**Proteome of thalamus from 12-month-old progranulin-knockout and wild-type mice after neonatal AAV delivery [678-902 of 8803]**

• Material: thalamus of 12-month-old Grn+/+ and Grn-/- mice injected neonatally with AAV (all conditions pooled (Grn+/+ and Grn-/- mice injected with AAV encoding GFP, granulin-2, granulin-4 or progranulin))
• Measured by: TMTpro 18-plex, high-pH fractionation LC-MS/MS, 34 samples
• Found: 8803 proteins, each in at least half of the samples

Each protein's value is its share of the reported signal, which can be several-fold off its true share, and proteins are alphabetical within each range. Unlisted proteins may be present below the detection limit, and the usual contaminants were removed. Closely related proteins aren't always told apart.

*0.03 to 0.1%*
{"Gene": "Acaa2", "Protein name": "Uncharacterized protein"}
{"Gene": "Acad9", "Protein name": "Complex I assembly factor ACAD9, mitochondrial"}
{"Gene": "Acot9", "Protein name": "Acyl-coenzyme A thioesterase 9, mitochondrial"}
{"Gene": "Actr2", "Protein name": "Actin-related protein 2"}
{"Gene": "Adam23", "Protein name": "Disintegrin and metalloproteinase domain-containing protein 23"}
{"Gene": "Adcy9", "Protein name": "Adenylate cyclase type 9"}
{"Gene": "Add3", "Protein name": "Add3 protein"}
{"Gene": "Afdn", "Protein name": "Afadin"}
{"Gene": "Ahi1", "Protein name": "Jouberin"}
{"Gene": "Ak1", "Protein name": "Adenylate kinase isoenzyme 1"}
{"Gene": "Arhgef2", "Protein name": "Rho guanine nucleotide exchange factor 2"}
{"Gene": "Ass1", "Protein name": "Argininosuccinate synthase"}
{"Gene": "Atic", "Protein name": "Bifunctional purine biosynthesis protein ATIC"}
{"Gene": "Atpif1", "Protein name": "ATPase inhibitory factor 1"}
{"Gene": "Auh", "Protein name": "Methylglutaconyl-CoA hydratase, mitochondrial"}
{"Gene": "Brsk1", "Protein name": "Serine/threonine-protein kinase BRSK1"}
{"Gene": "Cacna2d2", "Protein name": "Voltage-dependent calcium channel subunit alpha-2/delta-2"}
{"Gene": "Capza2", "Protein name": "F-actin-capping protein subunit alpha-2"}
{"Gene": "Cend1", "Protein name": "Cell cycle exit and neuronal differentiation protein 1"}
{"Gene": "Cops4", "Protein name": "COP9 signalosome complex subunit 4"}
{"Gene": "Crym", "Protein name": "Ketimine reductase mu-crystallin"}
{"Gene": "Csrp1", "Protein name": "Cysteine and glycine-rich protein 1"}
{"Gene": "Ctbp1", "Protein name": "C-terminal-binding protein 1"}
{"Gene": "Cul1", "Protein name": "Cullin-1"}
{"Gene": "Cul2", "Protein name": "MKIAA4106 protein"}
{"Gene": "Dlg1", "Protein name": "Disks large homolog 1"}
{"Gene": "Dlgap3", "Protein name": "Disks large-associated protein 3"}
{"Gene": "Dock9", "Protein name": "Dedicator of cytokinesis protein 9"}
{"Gene": "Dpp3", "Protein name": "Dipeptidyl peptidase 3"}
{"Gene": "Dstn", "Protein name": "Destrin"}
{"Gene": "Dync1i1", "Protein name": "Cytoplasmic dynein 1 intermediate chain 1"}
{"Gene": "Echs1", "Protein name": "Enoyl-CoA hydratase, mitochondrial"}
{"Gene": "Eef1d", "Protein name": "Elongation factor 1-delta"}
{"Gene": "Ehd3", "Protein name": "EH domain-containing protein 3"}
{"Gene": "Eif5a", "Protein name": "Eukaryotic translation initiation factor 5A-1"}
{"Gene": "Eps15l1", "Protein name": "Epidermal growth factor receptor substrate 15-like 1"}
{"Gene": "Etfdh", "Protein name": "Electron transfer flavoprotein-ubiquinone oxidoreductase, mitochondrial"}
{"Gene": "Gabbr2", "Protein name": "Gamma-aminobutyric acid type B receptor subunit 2"}
{"Gene": "Gm45837", "Protein name": "Phosphodiesterase"}
{"Gene": "Gnas", "Protein name": "Guanine nucleotide-binding protein G(s) subunit alpha isoforms short"}
{"Gene": "Gnb4", "Protein name": "Guanine nucleotide-binding protein subunit beta-4"}
{"Gene": "Gpm6a", "Protein name": "Neuronal membrane glycoprotein M6-a"}
{"Gene": "Grin2b", "Protein name": "Glutamate receptor ionotropic, NMDA 2B"}
{"Gene": "Gstp1", "Protein name": "Glutathione S-transferase P 1"}
{"Gene": "H2bc18", "Protein name": "Histone H2B type 2-B"}
{"Gene": "Hapln2", "Protein name": "Hyaluronan and proteoglycan link protein 2"}
{"Gene": "Hdhd2", "Protein name": "Haloacid dehalogenase-like hydrolase domain-containing protein 2"}
{"Gene": "Hectd4", "Protein name": "HECT domain E3 ubiquitin protein ligase 4"}
{"Gene": "Hibch", "Protein name": "3-hydroxyisobutyryl-CoA hydrolase, mitochondrial"}
{"Gene": "Hnrnpc", "Protein name": "Heterogeneous nuclear ribonucleoproteins C1/C2"}
{"Gene": "Hnrnpr", "Protein name": "Heterogeneous nuclear ribonucleoprotein R"}
{"Gene": "Ivd", "Protein name": "Isovaleryl-CoA dehydrogenase, mitochondrial"}
{"Gene": "Khsrp", "Protein name": "Far upstream element-binding protein 2"}
{"Gene": "Lars1", "Protein name": "Leucine--tRNA ligase, cytoplasmic"}
{"Gene": "Lonp1", "Protein name": "Lon protease homolog, mitochondrial"}
{"Gene": "Map7d2", "Protein name": "MAP7 domain-containing protein 2"}
{"Gene": "Me3", "Protein name": "NADP-dependent malic enzyme, mitochondrial"}
{"Gene": "Naa15", "Protein name": "N-alpha-acetyltransferase 15, NatA auxiliary subunit"}
{"Gene": "Napa", "Protein name": "Alpha-soluble NSF attachment protein"}
{"Gene": "Ndufb10", "Protein name": "NADH dehydrogenase [ubiquinone] 1 beta subcomplex subunit 10"}
{"Gene": "Ndufv2", "Protein name": "NADH dehydrogenase [ubiquinone] flavoprotein 2, mitochondrial"}
{"Gene": "Nherf1", "Protein name": "Na(+)/H(+) exchange regulatory cofactor NHE-RF1"}
{"Gene": "Nsfl1c", "Protein name": "NSFL1 cofactor p47"}
{"Gene": "Osbpl1a", "Protein name": "Oxysterol-binding protein-related protein 1"}
{"Gene": "Pak3", "Protein name": "PAK3cb protein"}
{"Gene": "Pcca", "Protein name": "Propionyl-CoA carboxylase alpha chain, mitochondrial"}
{"Gene": "Pcmt1", "Protein name": "Protein-L-isoaspartate O-methyltransferase"}
{"Gene": "Pdhx", "Protein name": "Pyruvate dehydrogenase protein X component, mitochondrial"}
{"Gene": "Pip4k2b", "Protein name": "Phosphatidylinositol 5-phosphate 4-kinase type-2 beta"}
{"Gene": "Pitpnm1", "Protein name": "Membrane-associated phosphatidylinositol transfer protein 1"}
{"Gene": "Plcl1", "Protein name": "Inactive phospholipase C-like protein 1"}
{"Gene": "Ppa1", "Protein name": "Uncharacterized protein"}
{"Gene": "Ppid", "Protein name": "Peptidyl-prolyl cis-trans isomerase D"}
{"Gene": "Ppme1", "Protein name": "Protein phosphatase methylesterase 1"}
{"Gene": "Ppp5c", "Protein name": "Serine/threonine-protein phosphatase 5"}
{"Gene": "Psmd12", "Protein name": "26S proteasome non-ATPase regulatory subunit 12"}
{"Gene": "Pura", "Protein name": "Transcriptional activator protein Pur-alpha"}
{"Gene": "Rab2a", "Protein name": "Ras-related protein Rab-2A"}
{"Gene": "Rab3gap2", "Protein name": "Rab3 GTPase-activating protein non-catalytic subunit"}
{"Gene": "Rabggta", "Protein name": "Geranylgeranyl transferase type-2 subunit alpha"}
{"Gene": "Rars1", "Protein name": "Arginine--tRNA ligase, cytoplasmic"}
{"Gene": "Rcn2", "Protein name": "Uncharacterized protein"}
{"Gene": "Rims1", "Protein name": "Regulating synaptic membrane exocytosis protein 1"}
{"Gene": "Rps4x", "Protein name": "Small ribosomal subunit protein eS4"}
{"Gene": "Samm50", "Protein name": "Sorting and assembly machinery component 50 homolog"}
{"Gene": "Serpinb1a", "Protein name": "Leukocyte elastase inhibitor A"}
{"Gene": "Skp1a", "Protein name": "S-phase kinase-associated protein 1"}
{"Gene": "Slk", "Protein name": "STE20-like serine/threonine-protein kinase"}
{"Gene": "Snap47", "Protein name": "Synaptosomal-associated protein 47"}
{"Gene": "Spag9", "Protein name": "C-Jun-amino-terminal kinase-interacting protein 4"}
{"Gene": "Ssb", "Protein name": "Lupus La protein homolog"}
{"Gene": "Tars1", "Protein name": "Threonine--tRNA ligase 1, cytoplasmic"}
{"Gene": "Thop1", "Protein name": "Thimet oligopeptidase"}
{"Gene": "Tjp1", "Protein name": "Tight junction protein 1"}
{"Gene": "Tnik", "Protein name": "Tnik protein"}
{"Gene": "Txnl1", "Protein name": "Thioredoxin-like protein 1"}
{"Gene": "Ube2n", "Protein name": "Ubiquitin-conjugating enzyme E2 N"}
{"Gene": "Uso1", "Protein name": "General vesicular transport factor p115"}
{"Gene": "Vapa", "Protein name": "Vesicle-associated membrane protein-associated protein A"}
{"Gene": "Vapb", "Protein name": "Vesicle-associated membrane protein-associated protein B"}
{"Gene": "Vars", "Protein name": "Valyl-tRNA synthetase"}
{"Gene": "Vps13a", "Protein name": "Intermembrane lipid transfer protein VPS13A"}
{"Gene": "Vps26b", "Protein name": "Vacuolar protein sorting-associated protein 26B"}
{"Gene": "Wdr47", "Protein name": "WD repeat-containing protein 47"}
{"Gene": "Ywhab", "Protein name": "14-3-3 protein beta/alpha"}

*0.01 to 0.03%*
{"Gene": "Abcb1a", "Name": "ATP-dependent translocase ABCB1"}
{"Gene": "Acadl", "Name": "Long-chain-specific acyl-CoA dehydrogenase, mitochondrial"}
{"Gene": "Acadvl", "Name": "Very long-chain specific acyl-CoA dehydrogenase, mitochondrial"}
{"Gene": "Adap1", "Name": "ArfGAP with dual PH domains 1"}
{"Gene": "Adh5", "Name": "Alcohol dehydrogenase class-3"}
{"Gene": "Adss1", "Name": "Adenylosuccinate synthetase isozyme 1"}
{"Gene": "Aldh9a1", "Name": "Aldedh domain-containing protein"}
{"Gene": "Ankfy1", "Name": "Rabankyrin-5"}
{"Gene": "App", "Name": "Amyloid-beta A4 protein"}
{"Gene": "Arfgef3", "Name": "Brefeldin A-inhibited guanine nucleotide-exchange protein 3"}
{"Gene": "Arhgap1", "Name": "Uncharacterized protein"}
{"Gene": "Arhgef7", "Name": "Rho guanine nucleotide exchange factor 7"}
{"Gene": "Atp9a", "Name": "Phospholipid-transporting ATPase"}
{"Gene": "Atxn10", "Name": "Ataxin-10"}
{"Gene": "Cd47", "Name": "Leukocyte surface antigen CD47"}
{"Gene": "Chl1", "Name": "Neural cell adhesion molecule L1-like protein"}
{"Gene": "Cisd1", "Name": "CDGSH iron-sulfur domain-containing protein 1"}
{"Gene": "Cltb", "Name": "Clathrin light chain"}
{"Gene": "Cndp2", "Name": "Cytosolic non-specific dipeptidase"}
{"Gene": "Copb2", "Name": "Coatomer subunit beta'"}
{"Gene": "Cops3", "Name": "COP9 signalosome complex subunit 3"}
{"Gene": "Coro2a", "Name": "Coronin"}
{"Gene": "Cotl1", "Name": "Coactosin-like protein"}
{"Gene": "Ctsd", "Name": "Peptidase A1 domain-containing protein"}
{"Gene": "Cul4b", "Name": "Cullin-4B"}
{"Gene": "Cyc1", "Name": "Cytochrome c1, heme protein, mitochondrial"}
{"Gene": "Dclk1", "Name": "Serine/threonine-protein kinase DCLK1"}
{"Gene": "Dip2a", "Name": "Disco-interacting protein 2 homolog A"}
{"Gene": "Eef1b", "Name": "Elongation factor 1-beta"}
{"Gene": "Eif3c", "Name": "Eukaryotic translation initiation factor 3 subunit C"}
{"Gene": "Eif4b", "Name": "RRM domain-containing protein"}
{"Gene": "Eif4h", "Name": "Eukaryotic translation initiation factor 4H"}
{"Gene": "Eif5", "Name": "Eukaryotic translation initiation factor 5"}
{"Gene": "Eml2", "Name": "Echinoderm microtubule-associated protein-like 2"}
{"Gene": "Ermn", "Name": "Ermin"}
{"Gene": "Etfa", "Name": "Electron transfer flavoprotein subunit alpha, mitochondrial"}
{"Gene": "Etfb", "Name": "Electron transfer flavoprotein subunit beta"}
{"Gene": "Fabp5", "Name": "Fatty acid-binding protein 5"}
{"Gene": "Farp1", "Name": "FERM, ARHGEF and pleckstrin domain-containing protein 1"}
{"Gene": "Fry", "Name": "Protein furry homolog"}
{"Gene": "Fubp1", "Name": "Far upstream element-binding protein 1"}
{"Gene": "Gabra1", "Name": "Gamma-aminobutyric acid receptor subunit alpha-1"}
{"Gene": "Gart", "Name": "Trifunctional purine biosynthetic protein adenosine-3"}
{"Gene": "Gm20431", "Name": "Predicted gene 20431"}
{"Gene": "Gnaz", "Name": "Guanine nucleotide-binding protein G(z) subunit alpha"}
{"Gene": "Gnb5", "Name": "WD_REPEATS_REGION domain-containing protein"}
{"Gene": "Gpx4", "Name": "Phospholipid hydroperoxide glutathione peroxidase GPX4"}
{"Gene": "Gsn", "Name": "Gelsolin"}
{"Gene": "Gspt1", "Name": "Eukaryotic peptide chain release factor GTP-binding subunit ERF3A"}
{"Gene": "Hapln1", "Name": "Hyaluronan and proteoglycan link protein 1"}
{"Gene": "Hexb", "Name": "Beta-hexosaminidase subunit beta"}
{"Gene": "Hgs", "Name": "Hepatocyte growth factor-regulated tyrosine kinase substrate"}
{"Gene": "Hnrnph2", "Name": "Heterogeneous nuclear ribonucleoprotein H2"}
{"Gene": "Hp1bp3", "Name": "Heterochromatin protein 1-binding protein 3"}
{"Gene": "Hprt1", "Name": "Hypoxanthine-guanine phosphoribosyltransferase"}
{"Gene": "Hspa2", "Name": "Heat shock-related 70 kDa protein 2"}
{"Gene": "Ildr2", "Name": "Immunoglobulin-like domain-containing receptor 2"}
{"Gene": "Ilf3", "Name": "Interleukin enhancer-binding factor 3"}
{"Gene": "Ipo7", "Name": "Importin-7"}
{"Gene": "Itgav", "Name": "Integrin alpha-V"}
{"Gene": "Lamb2", "Name": "Laminin subunit beta-2"}
{"Gene": "Lamc1", "Name": "Laminin subunit gamma-1"}
{"Gene": "Magi2", "Name": "Membrane-associated guanylate kinase, WW and PDZ domain-containing protein 2"}
{"Gene": "Mapk8ip3", "Name": "C-Jun-amino-terminal kinase-interacting protein 3"}
{"Gene": "Mark1", "Name": "Serine/threonine-protein kinase MARK1"}
{"Gene": "Mars1", "Name": "Methionine--tRNA ligase, cytoplasmic"}
{"Gene": "Mfn2", "Name": "Mitofusin-2"}
{"Gene": "Mif", "Name": "Macrophage migration inhibitory factor"}
{"Gene": "Msn", "Name": "Moesin"}
{"Gene": "Ncan", "Name": "Neurocan core protein"}
{"Gene": "Ndufa8", "Name": "NADH dehydrogenase [ubiquinone] 1 alpha subcomplex subunit 8"}
{"Gene": "Ndufs3", "Name": "NADH dehydrogenase [ubiquinone] iron-sulfur protein 3, mitochondrial"}
{"Gene": "Ndufs4", "Name": "NADH dehydrogenase [ubiquinone] iron-sulfur protein 4, mitochondrial"}
{"Gene": "Necap1", "Name": "Adaptin ear-binding coat-associated protein 1"}
{"Gene": "Nipsnap1", "Name": "Protein NipSnap homolog 1"}
{"Gene": "Nipsnap2", "Name": "NIPSNAP domain-containing protein"}
{"Gene": "Nos1", "Name": "Nitric oxide synthase, brain"}
{"Gene": "Nt5dc3", "Name": "5'-nucleotidase domain-containing protein 3"}
{"Gene": "Oat", "Name": "Ornithine aminotransferase, mitochondrial"}
{"Gene": "Oga", "Name": "Protein O-GlcNAcase"}
{"Gene": "Paics", "Name": "Bifunctional phosphoribosylaminoimidazole carboxylase/phosphoribosylaminoimidazole succinocarboxamide synthetase"}
{"Gene": "Pdia4", "Name": "Protein disulfide-isomerase A4"}
{"Gene": "Pdxk", "Name": "Pyridoxal kinase"}
{"Gene": "Pgd", "Name": "6-phosphogluconate dehydrogenase, decarboxylating"}
{"Gene": "Pitrm1", "Name": "Presequence protease, mitochondrial"}
{"Gene": "Ppp1cc", "Name": "Serine/threonine-protein phosphatase PP1-gamma catalytic subunit"}
{"Gene": "Ppp2r5d", "Name": "Serine/threonine-protein phosphatase 2A 56 kDa regulatory subunit"}
{"Gene": "Prkar1a", "Name": "cAMP-dependent protein kinase type I-alpha regulatory subunit"}
{"Gene": "Psip1", "Name": "PC4 and SFRS1-interacting protein"}
{"Gene": "Psma3", "Name": "Proteasome subunit alpha type"}
{"Gene": "Psma4", "Name": "Proteasome subunit alpha type-4"}
{"Gene": "Psmc2", "Name": "26S proteasome regulatory subunit 7"}
{"Gene": "Psmc5", "Name": "AAA domain-containing protein"}
{"Gene": "Psmd11", "Name": "26S proteasome non-ATPase regulatory subunit 11"}
{"Gene": "Ptges3", "Name": "Prostaglandin E synthase 3"}
{"Gene": "Ptprn2", "Name": "Receptor-type tyrosine-protein phosphatase N2"}
{"Gene": "Rab12", "Name": "Ras-related protein Rab-12"}
{"Gene": "Rab14", "Name": "Ras-related protein Rab-14"}
{"Gene": "Rab6a", "Name": "Ras-related protein Rab-6A"}
{"Gene": "Rhoa", "Name": "Uncharacterized protein"}
{"Gene": "Rnh1", "Name": "Ribonuclease inhibitor"}
{"Gene": "Rps16", "Name": "Rps16 protein"}
{"Gene": "Rps2", "Name": "S5 DRBM domain-containing protein"}
{"Gene": "Sf3b3", "Name": "Splicing factor 3B subunit 3"}
{"Gene": "Sh3glb2", "Name": "Endophilin-B2"}
{"Gene": "Shank2", "Name": "SH3 and multiple ankyrin repeat domains protein 2"}
{"Gene": "Slc25a18", "Name": "Mitochondrial glutamate carrier 2"}
{"Gene": "Slc25a25", "Name": "Mitochondrial adenyl nucleotide antiporter SLC25A25"}
{"Gene": "Slc27a4", "Name": "Long-chain fatty acid transport protein 4"}
{"Gene": "Slc2a3", "Name": "Solute carrier family 2, facilitated glucose transporter member 3"}
{"Gene": "Sorcs2", "Name": "VPS10 domain-containing receptor SorCS2"}
{"Gene": "Syn3", "Name": "Synapsin III"}
{"Gene": "Tanc2", "Name": "Protein TANC2"}
{"Gene": "Txn", "Name": "Thioredoxin"}
{"Gene": "Ube3a", "Name": "Ubiquitin-protein ligase E3A"}
{"Gene": "Ugp2", "Name": "UTP--glucose-1-phosphate uridylyltransferase"}
{"Gene": "Vbp1", "Name": "Prefoldin subunit 3"}
{"Gene": "Vwa8", "Name": "von Willebrand factor A domain-containing protein 8"}
{"Gene": "Wasf1", "Name": "Actin-binding protein WASF1"}
{"Gene": "Wdr37", "Name": "WD repeat-containing protein 37"}